Title: Ostf1 – Osteoclast-stimulating factor 1 in Mus musculus [Q62422] (entries 1 to 222 of 445)

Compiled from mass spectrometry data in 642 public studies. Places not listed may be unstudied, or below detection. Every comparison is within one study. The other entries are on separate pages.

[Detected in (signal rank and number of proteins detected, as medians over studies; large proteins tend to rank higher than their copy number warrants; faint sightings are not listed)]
blood myeloid cells — rank 130 of 6000 (1 study)
Hoxb8-derived neutrophils — rank 100 of 3900 (1 study)
renal proximal tubule cells — rank 83 of 2000 (1 study)
cultured microglia — rank 260 of 7000 (1 study)
spinal cord macrophages — rank 290 of 8400 (1 study)
macrophages — rank 240 of 5500 (2 studies, 160 to 320)
peritoneal macrophages — rank 270 of 6800 (1 study)
bone marrow-derived macrophages (Mus musculus with Mycobacterium avium) — rank 160 of 2100 (1 study)
activated T cells — rank 170 of 2300 (1 study)
spleen T cells — rank 210 of 3300 (1 study)
monocytic MDSCs — rank 160 of 1900 (1 study)
Hoxb8-derived macrophages — rank 250 of 4300 (1 study)
γδT17 cells — rank 300 of 6100 (1 study)
lung neutrophils — rank 260 of 4000 (2 studies, 110 to 420)
bone marrow neutrophils — rank 260 of 3700 (4 studies, 130 to 360)
preosteoclasts — rank 340 of 5600 (1 study)
femur — rank 390 of 6200 (1 study)
bone marrow-derived macrophages — rank 300 of 3600 (13 studies, middle half 240 to 500)
forearm bone — rank 400 of 6400 (1 study)
kidney glomerulus — rank 500 of 8800 (1 study)
gonadal white adipocytes — rank 470 of 7600 (1 study)
CD8+ T cells — rank 440 of 6500 (15 studies, middle half 320 to 760)
pelvis — rank 440 of 6100 (1 study)
alveolar macrophages — rank 360 of 4000 (1 study)
intestinal crypts — rank 380 of 4100 (1 study)
mast cells — rank 490 of 6600 (1 study)
splenic red pulp macrophages — rank 530 of 6400 (1 study)
marginal zone B cells — rank 480 of 4900 (1 study)
spleen — rank 540 of 6100 (13 studies, middle half 460 to 880)
splenic marginal zone B cells — rank 480 of 4900 (1 study)
sciatic nerve — rank 510 of 5500 (6 studies, 420 to 1500)
peripheral nerve — rank 380 of 2900 (1 study)
bone marrow monocytes — rank 450 of 4100 (1 study)
natural killer cells — rank 490 of 4600 (1 study)
myeloid-derived suppressor cells — rank 130 of 340 (1 study)
cytotoxic T cells — rank 580 of 6600 (5 studies, 460 to 740)
RAW264.7 cells — rank 490 of 3800 (6 studies, 300 to 1500)
AML cells — rank 600 of 5600 (1 study)
bone marrow — rank 420 of 2600 (5 studies, 340 to 740)
calvaria — rank 550 of 4600 (1 study)
osteoclasts — rank 480 of 3400 (1 study)
microglia — rank 640 of 6000 (9 studies, middle half 520 to 910)
lineage-negative bone marrow cells — rank 550 of 4000 (1 study)
pericytes — rank 620 of 5000 (1 study)
Hoxb8 progenitor cells — rank 610 of 4800 (1 study)
small intestine — rank 700 of 6000 (2 studies, 680 to 730)
Ba/F3 cells — rank 640 of 4900 (3 studies, 450 to 1100)
naive CD8+ T cells — rank 640 of 4700 (2 studies, 550 to 730)
bone marrow-derived dendritic cells — rank 500 of 2900 (2 studies, 290 to 710)
RAW264.7 cells (Mus musculus with Streptococcus suis) — rank 500 of 2800 (1 study)
mini-oocytes — rank 740 of 6000 (1 study)
C2C12 cells — rank 740 of 6100 (2 studies, 480 to 1000)
liver-recruited macrophages — rank 650 of 4600 (1 study)
small cell lung cancer cells — rank 730 of 5700 (1 study)
full-grown oocytes — rank 550 of 3200 (2 studies, 420 to 680)
synovial fluid — rank 430 of 2000 (1 study)
Th17 cells — rank 550 of 3100 (1 study)
pancreatic ductal adenocarcinoma xenograft (Homo sapiens with Mus musculus) — rank 540 of 2800 (1 study)
kidney abscess (Mus musculus with Staphylococcus aureus) — rank 470 of 2100 (1 study)
bEnd.3 cells — rank 760 of 5300 (2 studies, 670 to 840)
spleen B cells — rank 800 of 5900 (2 studies, 640 to 950)
preMegE bone marrow progenitors — rank 680 of 4200 (1 study)
lung fibroblasts — rank 880 of 7100 (1 study)
T cells — rank 740 of 5100 (4 studies, 480 to 1600)
bone marrow inflammatory monocytes — rank 860 of 6700 (1 study)
pre-B cells — rank 590 of 3000 (2 studies, 230 to 950)
BMA3.1A7 cells — rank 800 of 5500 (1 study)
activated B cells — rank 960 of 7800 (2 studies, 580 to 1300)
blood progenitor cells — rank 1000 of 8300 (1 study)
BV-2 cells — rank 870 of 6000 (5 studies, 460 to 1700)
thymus — rank 990 of 7800 (3 studies, 940 to 1300)
pluripotent stem cells — rank 950 of 7000 (1 study)
J774A.1 cells — rank 880 of 5900 (1 study)
leukemia stem cells — rank 900 of 6100 (2 studies, 450 to 1300)
immortalized bone marrow-derived macrophages — rank 760 of 4400 (5 studies, 220 to 900)
activated splenocytes — rank 820 of 5000 (1 study)
liver endothelial cells — rank 740 of 4100 (1 study)
glomerular endothelial cells — rank 740 of 4000 (1 study)
MutuDC cells — rank 940 of 6400 (1 study)
intestine — rank 1100 of 7600 (3 studies, 450 to 2800)
CD4+ T cells — rank 940 of 6100 (9 studies, middle half 740 to 1100)
blastocyst — rank 800 of 4300 (4 studies, 500 to 2700)
thoracic aorta — rank 1100 of 7900 (1 study)
brain endothelial cells — rank 810 of 4300 (5 studies, 380 to 1300)
calvarial osteoblasts — rank 860 of 4800 (1 study)
IMG microglial cells — rank 1100 of 7700 (2 studies, 390 to 1800)
neuroblastoma tumor — rank 1100 of 8200 (2 studies, 800 to 1500)
bone marrow-derived dendritic cells (Mus musculus with Murine coronavirus) — rank 630 of 2600 (1 study)
dorsal root ganglion — rank 1100 of 7900 (3 studies, 1000 to 1500)
AML12 cells — rank 810 of 4100 (3 studies, 490 to 1200)
peritoneal exudate cells — rank 880 of 4700 (1 study)
tear fluid — rank 460 of 1300 (2 studies, 310 to 620)
Renca cells — rank 390 of 920 (1 study)
paw skin — rank 1100 of 6900 (2 studies, 820 to 1300)
fetal liver HSPCs — rank 800 of 3800 (1 study)
blood basophils — rank 790 of 3700 (1 study)
bone marrow pro/pre-B cells — rank 840 of 4200 (1 study)
MII oocytes — rank 960 of 5200 (3 studies, 800 to 2300)
hematopoietic stem cells — rank 970 of 5100 (2 studies, 500 to 1400)
Hepa 1-6 cells — rank 1100 of 6100 (2 studies, 730 to 1400)
forepaw — rank 820 of 3500 (1 study)
oocytes and preimplantation embryos — rank 710 of 2600 (1 study)
intestinal dendritic cells — rank 340 of 580 (1 study)
preCFU-E bone marrow progenitors — rank 940 of 4400 (1 study)
CGR8 cells — rank 1100 of 6000 (1 study)
Pfa1 cells — rank 920 of 4100 (1 study)
subcutaneous white adipose tissue — rank 1200 of 6100 (3 studies, 950 to 1200)
C2C12 myoblasts — rank 620 of 1700 (1 study)
glomeruli — rank 1500 of 9700 (1 study)
cornea — rank 440 of 880 (1 study)
iKras PDAC cells — rank 1100 of 5100 (1 study)
hematopoietic progenitor cells — rank 1300 of 6600 (1 study)
liver sinusoidal endothelial cells — rank 1200 of 6500 (1 study)
B cells — rank 1200 of 6000 (3 studies, 580 to 2100)
GT1-7 cells — rank 950 of 3700 (1 study)
lung — rank 1100 of 5000 (21 studies, middle half 710 to 1300)
3T3-L1 adipocytes — rank 860 of 3000 (1 study)
naive CD4+ T cells — rank 880 of 3100 (3 studies, 700 to 1700)
visceral adipose tissue — rank 1300 of 6300 (2 studies, 1100 to 1400)
NIH-3T3 cells — rank 1000 of 4300 (9 studies, middle half 710 to 1400)
skin fibroblasts — rank 1200 of 5400 (1 study)
dorsal root ganglion macrophages — rank 690 of 1900 (1 study)
hepatoma cells — rank 1500 of 8600 (1 study)
colon — rank 960 of 3400 (11 studies, middle half 830 to 1200)
back skin — rank 1000 of 3600 (1 study)
TtT/GF cells — rank 740 of 2000 (1 study)
type II pneumocytes — rank 670 of 1600 (1 study)
saliva — rank 880 of 2700 (1 study)
LSK hematopoietic stem and progenitor cells — rank 650 of 1500 (1 study)
oocytes — rank 750 of 2000 (8 studies, middle half 650 to 930)
blood plasma — rank 740 of 1900 (2 studies, 620 to 860)
2-cell embryo — rank 730 of 1800 (2 studies, 690 to 780)
primary hepatocytes — rank 1200 of 4900 (2 studies, 790 to 1600)
metaphase II oocytes — rank 700 of 1600 (1 study)
immortalized macrophages — rank 1200 of 4900 (1 study)
granulosa cells — rank 980 of 3200 (1 study)
epididymal white adipose tissue — rank 1200 of 4800 (5 studies, 910 to 1400)
germinal vesicle oocytes — rank 1100 of 3800 (2 studies, 680 to 1500)
spermatocytes — rank 1500 of 7000 (1 study)
subcutaneous adipose tissue — rank 1400 of 6200 (2 studies, 1300 to 1500)
mammary tumor cells — rank 950 of 2800 (2 studies, 620 to 1300)
kidney tubules — rank 1400 of 6100 (2 studies, 1300 to 1600)
gonadal adipose tissue — rank 1500 of 6400 (1 study)
E0771 cells — rank 1400 of 6000 (1 study)
adipose tissue — rank 1500 of 6500 (1 study)
large intestine — rank 1600 of 7300 (1 study)
brown adipose tissue — rank 1200 of 4300 (11 studies, middle half 1100 to 1500)
1-cell embryo — rank 840 of 2000 (2 studies, 770 to 910)
skin — rank 970 of 2600 (4 studies, 740 to 1300)
embryonic fibroblasts — rank 1400 of 5300 (26 studies, middle half 1000 to 1900)
stomach — rank 1700 of 7700 (3 studies, 1600 to 1800)
ML-1 cells — rank 1600 of 7000 (1 study)
muscle — rank 1100 of 3500 (2 studies)
aortic root — rank 940 of 2400 (1 study)
T-cell blasts — rank 1200 of 4100 (1 study)
pancreas — rank 1600 of 7000 (3 studies, 1300 to 1700)
mesangial cells — rank 1100 of 3500 (1 study)
cortical GFP-negative cells — rank 1200 of 3900 (2 studies, 890 to 1600)
lung tumor — rank 1400 of 5000 (2 studies, 1000 to 1800)
ileum — rank 1200 of 3600 (2 studies, 750 to 1600)
C2C12 myotubes — rank 1200 of 3700 (4 studies, 1100 to 2500)
NCU10K cells — rank 1200 of 3600 (1 study)
kidney — rank 1400 of 5100 (21 studies, middle half 1400 to 1900)
astrocytes — rank 1700 of 6800 (2 studies, 630 to 2700)
peritoneal mast cells — rank 1400 of 4700 (1 study)
podocytes — rank 1500 of 5500 (2 studies, 780 to 2200)
inhibitory forebrain neurons — rank 1300 of 3800 (1 study)
4-cell embryo — rank 940 of 2000 (3 studies, 930 to 2400)
small mesenteric artery — rank 690 of 1100 (1 study)
lung endothelial cells — rank 630 of 900 (1 study)
aorta — rank 1300 of 3600 (5 studies, 530 to 1400)
pancreatic islets — rank 1800 of 7000 (4 studies, 1500 to 2900)
sublingual gland — rank 1300 of 3900 (1 study)
embryo head — rank 1900 of 7400 (1 study)
abscess interface (Mus musculus with Staphylococcus aureus) — rank 1000 of 2200 (1 study)
N9 microglia — rank 1700 of 6300 (1 study)
8-cell embryo — rank 1100 of 2400 (3 studies, 740 to 2700)
cochlea — rank 790 of 1300 (1 study)
cecum — rank 1500 of 4200 (1 study)
middle cerebral artery — rank 740 of 1100 (1 study)
distal colon — rank 1700 of 6000 (1 study)
spermatogonia — rank 1900 of 7300 (1 study)
splenic CD4+ T cells — rank 930 of 1700 (1 study)
pancreatic epithelial cells — rank 1700 of 5400 (1 study)
liver — rank 1600 of 5000 (76 studies, middle half 1300 to 2000)
prostate — rank 1300 of 3100 (2 studies, 1000 to 1500)
superior mesenteric artery — rank 1100 of 2400 (1 study)
lens — rank 1300 of 3100 (2 studies, 1200 to 1300)
cecal submucosal edema — rank 1000 of 2100 (1 study)
aortic arch — rank 1000 of 1900 (2 studies, 750 to 1300)
ovary — rank 1900 of 6900 (2 studies, 1800 to 2100)
alveolar type 2 cells — rank 1400 of 3700 (1 study)
jejunum — rank 1700 of 5400 (3 studies, 1500 to 2100)
pancreatic cancer cells — rank 2000 of 7100 (1 study)
soleus muscle — rank 1600 of 4200 (5 studies, 1300 to 1800)
rectus femoris muscle — rank 1200 of 2700 (1 study)
quadriceps muscle — rank 1600 of 4200 (2 studies, 1200 to 1900)
reticulocytes — rank 1100 of 1900 (1 study)
proximal colon — rank 1900 of 5900 (1 study)
skeletal muscle — rank 1500 of 3700 (11 studies, middle half 1100 to 1700)
late 1-cell embryo — rank 1800 of 5200 (2 studies, 1200 to 2300)
CT26 cells — rank 1100 of 2100 (1 study)
lymph node fibroblastic reticular cells — rank 1300 of 2800 (1 study)
MPC3 cells — rank 1300 of 2500 (1 study)
colon epithelial cells — rank 1900 of 5800 (4 studies, 730 to 2800)
right ventricle — rank 1800 of 4900 (3 studies, 1800 to 2400)
late 2-cell embryo — rank 1800 of 5200 (2 studies, 1500 to 2200)
Paneth cells — rank 1700 of 4600 (1 study)
lacrimal gland — rank 990 of 1500 (1 study)
spinal cord stem cell cultures — rank 2300 of 7700 (1 study)
Pfa1 embryonic fibroblasts — rank 1100 of 1900 (1 study)
fibroblasts — rank 2100 of 6400 (2 studies, 2000 to 2200)
Paneth cells (Mus musculus with Salmonella enterica) — rank 1800 of 4600 (1 study)
muscle stem cells — rank 2000 of 5900 (2 studies, 2000 to 2100)
morula — rank 1700 of 4300 (2 studies, 760 to 2700)
pancreatic cancer organoids — rank 1900 of 5100 (1 study)
colonic mucus — rank 1000 of 1500 (1 study)
brainstem — rank 1900 of 5000 (2 studies, 1500 to 2200)
kidney (Mus musculus with Mouse kidney parvovirus) — rank 1200 of 2100 (1 study)
left ventricle — rank 1900 of 4900 (4 studies, 1400 to 2200)
cortical astrocytes — rank 2200 of 6500 (1 study)
colon (Mus musculus with Citrobacter rodentium) — rank 1900 of 4700 (1 study)